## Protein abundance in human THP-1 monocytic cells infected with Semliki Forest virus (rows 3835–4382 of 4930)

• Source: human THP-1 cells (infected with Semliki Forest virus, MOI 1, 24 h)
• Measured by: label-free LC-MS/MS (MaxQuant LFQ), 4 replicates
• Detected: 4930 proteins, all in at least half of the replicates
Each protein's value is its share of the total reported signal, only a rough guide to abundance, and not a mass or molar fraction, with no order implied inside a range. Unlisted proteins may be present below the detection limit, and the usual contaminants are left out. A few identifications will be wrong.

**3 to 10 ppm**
gene_name	accession
AAR2	Q9Y312
ACP3	P15309
ACSF3	Q4G176
ACSS2	Q9NR19
ACTR1B	P42025
ACTR5	Q9H9F9
ACYP2	P14621
ADD2	P35612
ADO	Q96SZ5
AFG2A	Q8NB90
AFG2B	Q9BVQ7
AGAP2	Q99490
AGTRAP	Q6RW13
AKAP9	Q99996
ALDH4A1	P30038
AMPD2	Q01433
AP4B1	Q9Y6B7
APOO	Q9BUR5
ARFGEF2	Q9Y6D5
ARFIP2	P53365
ARHGAP26	Q9UNA1
ARHGAP30	Q7Z6I6
ARHGAP35	Q9NRY4
ARHGAP9	Q9BRR9
ARL2BP	Q9Y2Y0
ASAH1	Q13510
ASAP1	Q9ULH1
ASDURF	L0R819
ASF1B	Q9NVP2
ASL	P04424
ATF7IP	Q6VMQ6
ATG12	O94817
ATG16L1	Q676U5
ATP6V0A2	Q9Y487
ATPAF1	Q5TC12
ATPAF2	Q8N5M1
B4GALT3	O60512
BAG4	O95429
BCAP29	Q9UHQ4
BCAT1	P54687
BCL7C	Q8WUZ0
BNIP1	Q12981
BNIP2	Q12982
BOLA3	Q53S33
BPTF	Q12830
BRAP	Q7Z569
BUB1	O43683
C19orf53	Q9UNZ5
C1orf52	Q8N6N3
CACTIN	Q8WUQ7
CALCOCO2	Q13137
CAPN7	Q9Y6W3
CAV1/CAV3	Q03135
CBR3	O75828
CBX4	O00257
CBX8	Q9HC52
CCDC127	Q96BQ5
CCDC88A	Q3V6T2
CCNH	P51946
CCNL2	Q96S94
CD276	Q5ZPR3
CD37	P11049
CD81	P60033
CD82	P27701
CDC34	P49427
CDC40	O60508
CDCA2	Q69YH5
CDCA5	Q96FF9
CDKAL1	Q5VV42
CDKN2AIPNL	Q96HQ2
CEBPD	P49716
CENPC	Q03188
CEP350	Q5VT06
CEP41	Q9BYV8
CFAP298	P57076
CHCHD1	Q96BP2
CHCHD7	Q9BUK0
CHEK2	O96017
CHLSN	Q9BRJ6
CHRAC1	Q9NRG0
CHTF18	Q8WVB6
CHTF8	P0CG13
CHURC1	Q8WUH1
CIZ1	Q9ULV3
CLCN7	P51798
CLGN	O14967
CLPTM1	O96005
CMAS	Q8NFW8
CMC1	Q7Z7K0
COA6	Q5JTJ3
COG6	Q9Y2V7
COMMD1	Q8N668
COQ3	Q9NZJ6
COQ7	Q99807
CREBBP	Q92793
CSNK1G2/CSNK1G1	P78368
CTNND1	O60716
CTU1	Q7Z7A3
CXorf38	Q8TB03
CYB5R4	Q7L1T6
CYBB	P04839
CYP20A1	Q6UW02
DAD1	P61803
DCP2	Q8IU60
DCTN5	Q9BTE1
DDA1	Q9BW61
DDAH1	O94760
DDX19B	Q9UMR2
DDX28	Q9NUL7
DDX31	Q9H8H2
DDX60	Q8IY21
DERPC	P0CG12
DHX8	Q14562
DIAPH3	Q9NSV4
DIPK2A	Q8NDZ4
DIS3L2	Q8IYB7
DLGAP5	Q15398
DNTTIP1	Q9H147
DOCK5	Q9H7D0
DOK1	Q99704
DPH2	Q9BQC3
DPYD	Q12882
DUS1L	Q6P1R4
DYNC2H1	Q8NCM8
DYNLL2	Q96FJ2
ECSIT	Q9BQ95
EFEMP1	Q12805
EFR3A	Q14156
EHBP1L1	Q8N3D4
EI24	O14681
EIF4ENIF1	Q9NRA8
ELL	P55199
ELOVL5	Q9NYP7
ELP5	Q8TE02
EMC10	Q5UCC4
EMC4	Q5J8M3
EML3	Q32P44
ENDOD1	O94919
EOGT	Q5NDL2
EPHX2	P34913
ERBIN	Q96RT1
ERCC2	P18074
ERGIC2	Q96RQ1
EVI2B	P34910
EXOC8	Q8IYI6
FADS1	O60427
FANCD2	Q9BXW9
FASTKD2	Q9NYY8
FASTKD5	Q7L8L6
FBXL6	Q8N531
FCF1	Q9Y324
FCGRT	P55899
FMOD	Q06828
FNDC3B	Q53EP0
FOXJ3	Q9UPW0
FOXK2	Q01167
FXN	Q16595
GABPB1	Q06547
GALNT7	Q86SF2
GATB	O75879
GCC2	Q8IWJ2
GFER	P55789
GGA3	Q9NZ52
GHITM	Q9H3K2
GINS2	Q9Y248
GIPC1	O14908
GOLGA5	Q8TBA6
GOLGA7	Q7Z5G4
GOLIM4	O00461
GPAA1	O43292
GPALPP1	Q8IXQ4
GPAT4	Q86UL3
GPATCH11	Q8N954
GPHN	Q9NQX3
GRPEL2	Q8TAA5
GSE1	Q14687
GSK3B	P49841
GSTM4	Q03013
GTSE1	Q9NYZ3
HAUS3	Q68CZ6
HAUS5	O94927
HDHD3	Q9BSH5
HEBP1	Q9NRV9
HELZ2	Q9BYK8
HERC2	O95714
HGSNAT	Q68CP4
HINT3	Q9NQE9
HIRA	P54198
HIRIP3	Q9BW71
HK3	P52790
HLTF	Q14527
HMG20A	Q9NP66
HMGN3	Q15651
HPDL	Q96IR7
HSPA2	P54652
HUS1	O60921
IAH1	Q2TAA2
ICMT	O60725
IFT27	Q9BW83
IGFBP7	Q16270
INCENP	Q9NQS7
INTS2	Q9H0H0
IRAK1	P51617
IRAK4	Q9NWZ3
IREB2	P48200
IRF3	Q14653
ISG20L2	Q9H9L3
ITPRIP	Q8IWB1
ITSN2	Q9NZM3
JAGN1	Q8N5M9
JUP	P14923
KATNA1	O75449
KCMF1	Q9P0J7
KDM2B	Q8NHM5
KIF22	Q14807
KIF3B	O15066
KLHDC4	Q8TBB5
LAGE3	Q14657
LARP4	Q71RC2
LCLAT1	Q6UWP7
LDAH	Q9H6V9
LIG4	P49917
LMBRD2	Q68DH5
LRMDA	Q9H2I8
LRRC57	Q8N9N7
LST1	O00453
LTN1	O94822
LY75	O60449
LYRM4	Q9HD34
MAFG	O15525
MAN1B1	Q9UKM7
MAP1LC3B/MAP1LC3B2/MAP1LC3A	Q9GZQ8
MAP2K6	P52564
MAP2K7	O14733
MAPK3	P27361
MAPKAP1	Q9BPZ7
MARCHF5	Q9NX47
MARK3	P27448
MARS2	Q96GW9
MBD3	O95983
MBLAC2	Q68D91
MBP	P02686
MED18	Q9BUE0
MED23	Q9ULK4
MED29	Q9NX70
MED30	Q96HR3
METTL1	Q9UBP6
METTL14	Q9HCE5
MFF	Q9GZY8
MFSD10	Q14728
Mgu	P10746
MIDEAS	Q6PJG2
MIEF1	L0R8F8
MIER1	Q8N108
MIF4GD	A9UHW6
MIPEP	Q99797
MLLT1	Q03111
MLST8	Q9BVC4
MLYCD	O95822
MORC2	Q9Y6X9
MORF4L2	Q15014
MPG	P29372
MPI	P34949
MRGBP	Q9NV56
MRPL34	Q9BQ48
MT1F	P04733
MT2A/MT1G	P02795
MTFR2	Q6P444
MTMR6	Q9Y217
MTMR9	Q96QG7
MTRR	Q9UBK8
MVB12A	Q96EY5
MVD	P53602
MYADM	Q96S97
MYH14	Q7Z406
MYO9B	Q13459
NAA35	Q5VZE5
NAA40	Q86UY6
NAA80	Q93015
NABP2	Q9BQ15
NCBP3	Q53F19
NCDN	Q9UBB6
NCKIPSD	Q9NZQ3
NDOR1	Q9UHB4
NDRG2	Q9UN36
NDUFAF1	Q9Y375
NDUFAF3	Q9BU61
NDUFAF6	Q330K2
NECTIN2	Q92692
NEK6	Q9HC98
NEPRO	Q6NW34
NFATC3	Q12968
NFIC	P08651
NFKBIB	Q15653
NFKBIE	O00221
NFRKB	Q6P4R8
NGLY1	Q96IV0
NHERF2	Q15599
NIBAN2	Q96TA1
NMNAT1	Q9HAN9
NOCT	Q9UK39
NOL12	Q9UGY1
NOM1	Q5C9Z4
NR2C2AP	Q86WQ0
NRF1	Q16656
NSD2	O96028
NSRP1	Q9H0G5
NSUN4	Q96CB9
NT5C	Q8TCD5
NUDT12	Q9BQG2
NUMB	P49757
OAS1	P00973
OCRL	Q01968
ODR4	Q5SWX8
OGA	O60502
OGFOD3	Q6PK18
ORC4	O43929
OXSM	Q9NWU1
PALM2AKAP2	Q9Y2D5
PAN3	Q58A45
PARP2	Q9UGN5
PASK	Q96RG2
PAXBP1	Q9Y5B6
PCNT	O95613
PDE6D	O43924
PEX3	P56589
PHACTR4	Q8IZ21
PHF14	O94880
PHF2	O75151
PHF3	Q92576
PHRF1	Q9P1Y6
PIK3CG	P48736
PIKFYVE	Q9Y2I7
PIP4K2B	P78356
PIP5K1C	O60331
PLD3	Q8IV08
PLIN2	Q99541
PM20D2	Q8IYS1
PNKD	Q8N490
POGLUT3	Q7Z4H8
POLR2D	O15514
POLR2K	P53803
POLR3E	Q9NVU0
POLRMT	O00411
POMK	Q9H5K3
POP4	O95707
PPOX	P50336
PPP1R12C	Q9BZL4
PPP1R27	Q86WC6
PPP2R5A	Q15172
PRKAB1	Q9Y478
PRMT3	O60678
PRPF18	Q99633
PRXL2A	Q9BRX8
PSMG3	Q9BT73
PTDSS1	P48651
PUM2	Q8TB72
PXN	P49023
QRSL1	Q9H0R6
RAB11FIP5	Q9BXF6
RAB22A/RAB31	Q9UL26
RAB3D	O95716
RAB4A	P20338
RAB9A/RAB9B	P51151
RABGAP1	Q9Y3P9
RAD1	O60671
RAD54B	Q9Y620
RALB	P11234
RALBP1	Q15311
RANBP6	O60518
RAP2B/RAP2A	P61225
RARS2	Q5T160
RASA1	P20936
RBCK1	Q9BYM8
RBFA	Q8N0V3
RBKS	Q9H477
RBM15B	Q8NDT2
RBM19	Q9Y4C8
RBM33	Q96EV2
RBM45	Q8IUH3
RBM7	Q9Y580
RBMX2	Q9Y388
RBMXL1	Q96E39
RCHY1	Q96PM5
RCN3	Q96D15
RDH14	Q9HBH5
REPIN1	Q9BWE0
RFK	Q969G6
RFX1	P22670
RFX5	P48382
RINT1	Q6NUQ1
RIOX2	Q8IUF8
RIPK3	Q9Y572
RNASEH1	O60930
RNF2	Q99496
RNF214	Q8ND24
RNF220	Q5VTB9
RNF31	Q96EP0
RNF7	Q9UBF6
RPTOR	Q8N122
RSRC1	Q96IZ7
RTF2	Q9BY42
RTN1	Q16799
RWDD1	Q9H446
SAMD9L	Q8IVG5
SAP130	Q9H0E3
SAP30	O75446
SASH3	O75995
SBNO1	A3KN83
SCAMP4	Q969E2
SCPEP1	Q9HB40
SCRN3	Q0VDG4
SELENOH	Q8IZQ5
SENP3	Q9H4L4
SETD2	Q9BYW2
SFXN2	Q96NB2
SGF29	Q96ES7
SIGMAR1	Q99720
SKP2	Q13309
SLC12A9	Q9BXP2
SLC27A4	Q6P1M0
SLC39A14	Q15043
SLC7A1	P30825
SLC7A11	Q9UPY5
SLC7A5	Q01650
SLMAP	Q14BN4
SMG1	Q96Q15
SMYD5	Q6GMV2
SNX18	Q96RF0
SPARC	P09486
SPDL1	Q96EA4
SPEN	Q96T58
SRFBP1	Q8NEF9
SRPK2	P78362
SRR	Q9GZT4
SRSF4	Q08170
SS18	Q15532
STAG1	Q8WVM7
STARD3NL	O95772
STK3	Q13188
STK39	Q9UEW8
STRN3	Q13033
STX18	Q9P2W9
SUPT4H1	P63272
SYNE1	Q8NF91
SYNGR2	O43760
TADA1	Q96BN2
TAF10	Q12962
TAF4	O00268
TAF5	Q15542
TAF6	P49848
TAF7	Q15545
TANGO6	Q9C0B7
TAX1BP3	O14907
TBC1D22B	Q9NU19
TCF20	Q9UGU0
TEC	P42680
TEX30	Q5JUR7
TGFB1	P01137
THEMIS2	Q5TEJ8
THG1L	Q9NWX6
THUMPD3	Q9BV44
TIMM10B	Q9Y5J6
TIMM17B	O60830
TIMM22	Q9Y584
TIMM29	Q9BSF4
TJAP1	Q5JTD0
TLE4	Q04727
TLE5	Q08117
TLK2	Q86UE8
TMEM120A	Q9BXJ8
TMEM201	Q5SNT2
TMEM209	Q96SK2
TMEM87A	Q8NBN3
TMOD1	P28289
TMPPE	Q6ZT21
TNFAIP8	O95379
TNIP1	Q15025
TNPO2	O14787
TOP3B	O95985
TOR1B	O14657
TRADD	Q15628
TRAPPC2B/TRAPPC2	P0DI82
TRIM22	Q8IYM9
TRIM26	Q12899
TRIOBP	Q9H2D6
TRMT6	Q9UJA5
TRNAU1AP	Q9NX07
TRPC6	Q9Y210
TSSC4	Q9Y5U2
TTC13	Q8NBP0
TTK	P33981
TUBB1	Q9H4B7
TXLNG	Q9NUQ3
TYK2	P29597
TYROBP	O43914
UBAC1	Q9BSL1
UBAP1	Q9NZ09
UBE2R2	Q712K3
UBE2T	Q9NPD8
UBIAD1	Q9Y5Z9
UBL7	Q96S82
UBQLN2	Q9UHD9
UBQLN4	Q9NRR5
UBR2	Q8IWV8
UCKL1	Q9NWZ5
UIMC1	Q96RL1
UNC93B1	Q9H1C4
UQCC4	Q4G0I0
UQCR10	Q9UDW1
USF1	P22415
USP11	P51784
USP22/USP27X	Q9UPT9
USP32	Q8NFA0
VAC14	Q08AM6
VAV2	P52735
VMA22	Q96NT0
VPS39	Q96JC1
VPS41	P49754
VPS45	Q9NRW7
VPS53	Q5VIR6
VPS8	Q8N3P4
WASH6P/WASHC1/WASH4P	Q9NQA3
WBP4	O75554
WDR4	P57081
WDR48	Q8TAF3
WDR73	Q6P4I2
WDR76	Q9H967
WDR83OS	Q9Y284
YAF2	Q8IY57
YIPF3	Q9GZM5
YJU2	Q9BW85
YRDC	Q86U90
ZBTB8OS	Q8IWT0
ZC3H12D	A2A288
ZNF131	P52739
ZNF143	P52747
ZNF217	O75362
ZNF24	P17028
ZNF280D	Q6N043
ZNF512B	Q96KM6
ZNF521	Q96K83
ZNF592	Q92610
ZNF629	Q9UEG4
ZNF691	Q5VV52
ZNF706	Q9Y5V0
ZNF830	Q96NB3
ZYG11B	Q9C0D3